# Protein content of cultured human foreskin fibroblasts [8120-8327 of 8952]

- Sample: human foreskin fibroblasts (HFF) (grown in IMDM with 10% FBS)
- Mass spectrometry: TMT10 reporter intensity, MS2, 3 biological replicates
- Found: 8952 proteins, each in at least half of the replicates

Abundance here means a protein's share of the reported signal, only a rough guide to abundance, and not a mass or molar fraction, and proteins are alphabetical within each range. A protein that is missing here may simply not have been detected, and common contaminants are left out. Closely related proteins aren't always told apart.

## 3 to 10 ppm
{"symbol": "ABHD5", "protein_name": "1-acylglycerol-3-phosphate O-acyltransferase ABHD5"}
{"symbol": "ACTMAP", "protein_name": "Actin maturation protease"}
{"symbol": "ADGRA3", "protein_name": "Adhesion G protein-coupled receptor A3"}
{"symbol": "AEN", "protein_name": "Apoptosis-enhancing nuclease"}
{"symbol": "AFAP1L2", "protein_name": "Actin filament-associated protein 1-like 2"}
{"symbol": "ANKRD13C", "protein_name": "Ankyrin repeat domain-containing protein 13C"}
{"symbol": "APPBP2", "protein_name": "Amyloid protein-binding protein 2"}
{"symbol": "ARHGAP19", "protein_name": "Rho GTPase-activating protein 19"}
{"symbol": "ARHGAP39", "protein_name": "Rho GTPase-activating protein 39"}
{"symbol": "ARHGDIB", "protein_name": "Rho GDP-dissociation inhibitor 2"}
{"symbol": "ARL10", "protein_name": "ADP-ribosylation factor-like protein 10"}
{"symbol": "ATP8B2", "protein_name": "Phospholipid-transporting ATPase ID"}
{"symbol": "BAHD1", "protein_name": "Bromo adjacent homology domain-containing 1 protein"}
{"symbol": "BDP1", "protein_name": "Transcription factor TFIIIB component B'' homolog"}
{"symbol": "BTN2A1", "protein_name": "Butyrophilin subfamily 2 member A1"}
{"symbol": "C16orf87", "protein_name": "UPF0547 protein C16orf87"}
{"symbol": "C1RL", "protein_name": "Complement C1r subcomponent-like protein"}
{"symbol": "C6orf47", "protein_name": "Uncharacterized protein C6orf47"}
{"symbol": "CA12", "protein_name": "Carbonic anhydrase 12"}
{"symbol": "CAMK1D", "protein_name": "Calcium/calmodulin-dependent protein kinase type 1D"}
{"symbol": "CASP9", "protein_name": "Caspase-9"}
{"symbol": "CCDC85B", "protein_name": "Coiled-coil domain-containing protein 85B"}
{"symbol": "CCNC", "protein_name": "Cyclin-C"}
{"symbol": "CCNI", "protein_name": "Cyclin-I"}
{"symbol": "CELSR3", "protein_name": "Cadherin EGF LAG seven-pass G-type receptor 3"}
{"symbol": "CENPT", "protein_name": "Centromere protein T"}
{"symbol": "CGRRF1", "protein_name": "Cell growth regulator with RING finger domain protein 1"}
{"symbol": "CLCN5", "protein_name": "H(+)/Cl(-) exchange transporter 5"}
{"symbol": "CLDN10", "protein_name": "Claudin-10"}
{"symbol": "CLK2", "protein_name": "Dual specificity protein kinase CLK2"}
{"symbol": "CLSTN3", "protein_name": "Calsyntenin-3"}
{"symbol": "CMC2", "protein_name": "COX assembly mitochondrial protein 2 homolog"}
{"symbol": "CNKSR2", "protein_name": "Connector enhancer of kinase suppressor of ras 2"}
{"symbol": "COA5", "protein_name": "Cytochrome c oxidase assembly factor 5"}
{"symbol": "CP", "protein_name": "Ceruloplasmin"}
{"symbol": "CRAMP1", "protein_name": "Protein cramped-like"}
{"symbol": "CREB3L1", "protein_name": "Cyclic AMP-responsive element-binding protein 3-like protein 1"}
{"symbol": "CRLS1", "protein_name": "Cardiolipin synthase (CMP-forming)"}
{"symbol": "CRYBB3", "protein_name": "Beta-crystallin B3"}
{"symbol": "CTF1", "protein_name": "Cardiotrophin-1"}
{"symbol": "CTSH", "protein_name": "Pro-cathepsin H"}
{"symbol": "CUEDC1", "protein_name": "CUE domain-containing protein 1"}
{"symbol": "CYRIA", "protein_name": "CYFIP-related Rac1 interactor A"}
{"symbol": "DAB1", "protein_name": "Disabled homolog 1"}
{"symbol": "DHRS3", "protein_name": "Short-chain dehydrogenase/reductase 3"}
{"symbol": "DIPK1A", "protein_name": "Divergent protein kinase domain 1A"}
{"symbol": "DTWD2", "protein_name": "tRNA-uridine aminocarboxypropyltransferase 2"}
{"symbol": "DUSP16", "protein_name": "Dual specificity protein phosphatase 16"}
{"symbol": "DUSP7", "protein_name": "Dual specificity protein phosphatase 7"}
{"symbol": "DYNC2I2", "protein_name": "Cytoplasmic dynein 2 intermediate chain 2"}
{"symbol": "EEPD1", "protein_name": "Endonuclease/exonuclease/phosphatase family domain-containing protein 1"}
{"symbol": "EFNB3", "protein_name": "Ephrin-B3"}
{"symbol": "ELP5", "protein_name": "Elongator complex protein 5"}
{"symbol": "ETV6", "protein_name": "Transcription factor ETV6"}
{"symbol": "FBLN5", "protein_name": "Fibulin-5"}
{"symbol": "FBXW4", "protein_name": "F-box/WD repeat-containing protein 4"}
{"symbol": "FDX2", "protein_name": "Ferredoxin-2, mitochondrial"}
{"symbol": "FOSB", "protein_name": "Protein FosB"}
{"symbol": "FOSL1", "protein_name": "Fos-related antigen 1"}
{"symbol": "FRMD8", "protein_name": "FERM domain-containing protein 8"}
{"symbol": "GABPB2", "protein_name": "GA-binding protein subunit beta-2"}
{"symbol": "GAS2L3", "protein_name": "GAS2-like protein 3"}
{"symbol": "GPR143", "protein_name": "G-protein coupled receptor 143"}
{"symbol": "GPSM2", "protein_name": "G-protein-signaling modulator 2"}
{"symbol": "HAL", "protein_name": "Histidine ammonia-lyase"}
{"symbol": "HDAC10", "protein_name": "Polyamine deacetylase HDAC10"}
{"symbol": "HID1", "protein_name": "Protein HID1"}
{"symbol": "HJURP", "protein_name": "Holliday junction recognition protein"}
{"symbol": "HSCB", "protein_name": "Iron-sulfur cluster co-chaperone protein HscB"}
{"symbol": "HSF2", "protein_name": "Heat shock factor protein 2"}
{"symbol": "ING3", "protein_name": "Inhibitor of growth protein 3"}
{"symbol": "INO80D", "protein_name": "INO80 complex subunit D"}
{"symbol": "IP6K2", "protein_name": "Inositol hexakisphosphate kinase 2"}
{"symbol": "IRS4", "protein_name": "Insulin receptor substrate 4"}
{"symbol": "KDM6B", "protein_name": "Lysine-specific demethylase 6B"}
{"symbol": "KIAA0513", "protein_name": "Uncharacterized protein KIAA0513"}
{"symbol": "KLF3", "protein_name": "Krueppel-like factor 3"}
{"symbol": "KNDC1", "protein_name": "Kinase non-catalytic C-lobe domain-containing protein 1"}
{"symbol": "KPTN", "protein_name": "KICSTOR complex protein kaptin"}
{"symbol": "LBH", "protein_name": "Protein LBH"}
{"symbol": "LCOR", "protein_name": "Ligand-dependent corepressor"}
{"symbol": "LIPE", "protein_name": "Hormone-sensitive lipase"}
{"symbol": "LMBR1", "protein_name": "Limb region 1 protein homolog"}
{"symbol": "LRRC49", "protein_name": "Leucine-rich repeat-containing protein 49"}
{"symbol": "MAML2", "protein_name": "Mastermind-like protein 2"}
{"symbol": "MAP6", "protein_name": "Microtubule-associated protein 6"}
{"symbol": "MBTPS2", "protein_name": "Membrane-bound transcription factor site-2 protease"}
{"symbol": "MKNK2", "protein_name": "MAP kinase-interacting serine/threonine-protein kinase 2"}
{"symbol": "MLLT3", "protein_name": "Protein AF-9"}
{"symbol": "MLXIP", "protein_name": "MLX-interacting protein"}
{"symbol": "MPLKIP", "protein_name": "M-phase-specific PLK1-interacting protein"}
{"symbol": "MSANTD4", "protein_name": "Myb/SANT-like DNA-binding domain-containing protein 4"}
{"symbol": "MTFR2", "protein_name": "Mitochondrial fission regulator 2"}
{"symbol": "NAGPA", "protein_name": "N-acetylglucosamine-1-phosphodiester alpha-N-acetylglucosaminidase"}
{"symbol": "NAPB", "protein_name": "Beta-soluble NSF attachment protein"}
{"symbol": "NCCRP1", "protein_name": "F-box only protein 50"}
{"symbol": "NECAB2", "protein_name": "N-terminal EF-hand calcium-binding protein 2"}
{"symbol": "NEFL", "protein_name": "Neurofilament light polypeptide"}
{"symbol": "NFKBIE", "protein_name": "NF-kappa-B inhibitor epsilon"}
{"symbol": "NFYB", "protein_name": "Nuclear transcription factor Y subunit beta"}
{"symbol": "NRSN2", "protein_name": "Neurensin-2"}
{"symbol": "NTAQ1", "protein_name": "Protein N-terminal glutamine amidohydrolase"}
{"symbol": "NUDT14", "protein_name": "Uridine diphosphate glucose pyrophosphatase NUDT14"}
{"symbol": "NXPE3", "protein_name": "NXPE family member 3"}
{"symbol": "PABIR2", "protein_name": "PABIR family member 2"}
{"symbol": "PALB2", "protein_name": "Partner and localizer of BRCA2"}
{"symbol": "PARP10", "protein_name": "Protein mono-ADP-ribosyltransferase PARP10"}
{"symbol": "PCDH19", "protein_name": "Protocadherin-19"}
{"symbol": "PCDHA11/PCDHA12/PCDHA1/…", "protein_name": "Protocadherin alpha-11"}
{"symbol": "PGLYRP2", "protein_name": "N-acetylmuramoyl-L-alanine amidase"}
{"symbol": "PLA2G4A", "protein_name": "Cytosolic phospholipase A2"}
{"symbol": "PNMA8B", "protein_name": "Paraneoplastic antigen-like protein 8B"}
{"symbol": "PNPLA4", "protein_name": "Patatin-like phospholipase domain-containing protein 4"}
{"symbol": "PNPLA8", "protein_name": "Calcium-independent phospholipase A2-gamma"}
{"symbol": "POLQ", "protein_name": "DNA polymerase theta"}
{"symbol": "POLR1H", "protein_name": "DNA-directed RNA polymerase I subunit RPA12"}
{"symbol": "POM121", "protein_name": "Nuclear envelope pore membrane protein POM 121"}
{"symbol": "PPDPF", "protein_name": "Pancreatic progenitor cell differentiation and proliferation factor"}
{"symbol": "PPIP5K1", "protein_name": "Inositol hexakisphosphate and diphosphoinositol-pentakisphosphate kinase 1"}
{"symbol": "PPRC1", "protein_name": "Peroxisome proliferator-activated receptor gamma coactivator-related protein 1"}
{"symbol": "PPTC7", "protein_name": "Protein phosphatase PTC7 homolog"}
{"symbol": "PRKD3", "protein_name": "Serine/threonine-protein kinase D3"}
{"symbol": "PRMT2", "protein_name": "Protein arginine N-methyltransferase 2"}
{"symbol": "PROSER2", "protein_name": "Proline and serine-rich protein 2"}
{"symbol": "PROSER3", "protein_name": "Proline and serine rich 3"}
{"symbol": "PYGO1", "protein_name": "Pygopus homolog 1"}
{"symbol": "RAC3", "protein_name": "Ras-related C3 botulinum toxin substrate 3"}
{"symbol": "RAP1GAP", "protein_name": "Rap1 GTPase-activating protein 1"}
{"symbol": "RBBP8", "protein_name": "DNA endonuclease RBBP8"}
{"symbol": "RETREG2", "protein_name": "Reticulophagy regulator 2"}
{"symbol": "RFTN2", "protein_name": "Raftlin-2"}
{"symbol": "RIMS4", "protein_name": "Regulating synaptic membrane exocytosis protein 4"}
{"symbol": "RNF135", "protein_name": "E3 ubiquitin-protein ligase RNF135"}
{"symbol": "RNF145", "protein_name": "RING finger protein 145"}
{"symbol": "RNF149", "protein_name": "E3 ubiquitin-protein ligase RNF149"}
{"symbol": "RNFT1", "protein_name": "E3 ubiquitin-protein ligase RNFT1"}
{"symbol": "RPP25L", "protein_name": "Ribonuclease P protein subunit p25-like protein"}
{"symbol": "RWDD3", "protein_name": "RWD domain-containing protein 3"}
{"symbol": "S100PBP", "protein_name": "S100P-binding protein"}
{"symbol": "SCYL3", "protein_name": "Protein-associating with the carboxyl-terminal domain of ezrin"}
{"symbol": "SEMA3F", "protein_name": "Semaphorin-3F"}
{"symbol": "SEMA6B", "protein_name": "Semaphorin-6B"}
{"symbol": "SFXN5", "protein_name": "Sideroflexin-5"}
{"symbol": "SIVA1", "protein_name": "Apoptosis regulatory protein Siva"}
{"symbol": "SLC25A51/SLC25A52", "protein_name": "Mitochondrial nicotinamide adenine dinucleotide transporter SLC25A51"}
{"symbol": "SLC2A12", "protein_name": "Solute carrier family 2, facilitated glucose transporter member 12"}
{"symbol": "SLC31A1", "protein_name": "High affinity copper uptake protein 1"}
{"symbol": "SLC35C1", "protein_name": "GDP-fucose transporter 1"}
{"symbol": "SLC49A4", "protein_name": "Solute carrier family 49 member 4"}
{"symbol": "SLC4A8/SLC4A10", "protein_name": "Electroneutral sodium bicarbonate exchanger 1"}
{"symbol": "SNX13", "protein_name": "Sorting nexin-13"}
{"symbol": "SOCS2", "protein_name": "Suppressor of cytokine signaling 2"}
{"symbol": "SOCS6", "protein_name": "Suppressor of cytokine signaling 6"}
{"symbol": "SPAG1", "protein_name": "Sperm-associated antigen 1"}
{"symbol": "SPATA18", "protein_name": "Mitochondria-eating protein"}
{"symbol": "SPINT2", "protein_name": "Kunitz-type protease inhibitor 2"}
{"symbol": "STEAP2", "protein_name": "Metalloreductase STEAP2"}
{"symbol": "STN1", "protein_name": "CST complex subunit STN1"}
{"symbol": "STOML1", "protein_name": "Stomatin-like protein 1"}
{"symbol": "STOX2", "protein_name": "Storkhead-box protein 2"}
{"symbol": "STS", "protein_name": "Steryl-sulfatase"}
{"symbol": "STX1B", "protein_name": "Syntaxin-1B"}
{"symbol": "SUPT3H", "protein_name": "Transcription initiation protein SPT3 homolog"}
{"symbol": "SUV39H2", "protein_name": "Histone-lysine N-methyltransferase SUV39H2"}
{"symbol": "SYN3", "protein_name": "Synapsin-3"}
{"symbol": "SYTL2", "protein_name": "Synaptotagmin-like protein 2"}
{"symbol": "TAB3", "protein_name": "TGF-beta-activated kinase 1 and MAP3K7-binding protein 3"}
{"symbol": "TAF8", "protein_name": "Transcription initiation factor TFIID subunit 8"}
{"symbol": "TATDN3", "protein_name": "Deoxyribonuclease TATDN3"}
{"symbol": "TBC1D14", "protein_name": "TBC1 domain family member 14"}
{"symbol": "TBC1D16", "protein_name": "TBC1 domain family member 16"}
{"symbol": "TBC1D8", "protein_name": "TBC1 domain family member 8"}
{"symbol": "TBKBP1", "protein_name": "TANK-binding kinase 1-binding protein 1"}
{"symbol": "TCEAL3/TCEAL6", "protein_name": "Transcription elongation factor A protein-like 3"}
{"symbol": "THUMPD2", "protein_name": "U6 snRNA (guanine-N(2))-methyltransferase THUMPD2"}
{"symbol": "TM2D3", "protein_name": "TM2 domain-containing protein 3"}
{"symbol": "TMEM132C", "protein_name": "Transmembrane protein 132C"}
{"symbol": "TMEM134", "protein_name": "Transmembrane protein 134"}
{"symbol": "TNFRSF1A", "protein_name": "Tumor necrosis factor receptor superfamily member 1A"}
{"symbol": "TNFRSF8", "protein_name": "Tumor necrosis factor receptor superfamily member 8"}
{"symbol": "TRDMT1", "protein_name": "tRNA (cytosine(38)-C(5))-methyltransferase"}
{"symbol": "TRIM46", "protein_name": "Tripartite motif-containing protein 46"}
{"symbol": "TTC14", "protein_name": "Tetratricopeptide repeat protein 14"}
{"symbol": "TTC8", "protein_name": "Tetratricopeptide repeat protein 8"}
{"symbol": "TYMP", "protein_name": "Thymidine phosphorylase"}
{"symbol": "UBXN2A", "protein_name": "UBX domain-containing protein 2A"}
{"symbol": "UNC93B1", "protein_name": "Protein unc-93 homolog B1"}
{"symbol": "URM1", "protein_name": "Ubiquitin-related modifier 1"}
{"symbol": "USP37", "protein_name": "Ubiquitin carboxyl-terminal hydrolase 37"}
{"symbol": "WDR54", "protein_name": "WD repeat-containing protein 54"}
{"symbol": "YDJC", "protein_name": "Carbohydrate deacetylase"}
{"symbol": "YY1AP1", "protein_name": "YY1-associated protein 1"}
{"symbol": "ZBTB17", "protein_name": "Zinc finger and BTB domain-containing protein 17"}
{"symbol": "ZDHHC7", "protein_name": "Palmitoyltransferase ZDHHC7"}
{"symbol": "ZGRF1", "protein_name": "5'-3' DNA helicase ZGRF1"}
{"symbol": "ZHX1", "protein_name": "Zinc fingers and homeoboxes protein 1"}
{"symbol": "ZNF114", "protein_name": "Zinc finger protein 114"}
{"symbol": "ZNF184", "protein_name": "Zinc finger protein 184"}
{"symbol": "ZNF208", "protein_name": "Zinc finger protein 208"}
{"symbol": "ZNF277", "protein_name": "Zinc finger protein 277"}
{"symbol": "ZNF3", "protein_name": "Zinc finger protein 3"}
{"symbol": "ZNF385A", "protein_name": "Zinc finger protein 385A"}
{"symbol": "ZNF430", "protein_name": "Zinc finger protein 430"}
{"symbol": "ZNF525", "protein_name": "Zinc finger protein 525"}
{"symbol": "ZNF552", "protein_name": "Zinc finger protein 552"}
{"symbol": "ZNF66", "protein_name": "Zinc finger protein 66"}
{"symbol": "ZNF708", "protein_name": "Zinc finger protein 708"}
{"symbol": "ZNHIT3", "protein_name": "Zinc finger HIT domain-containing protein 3"}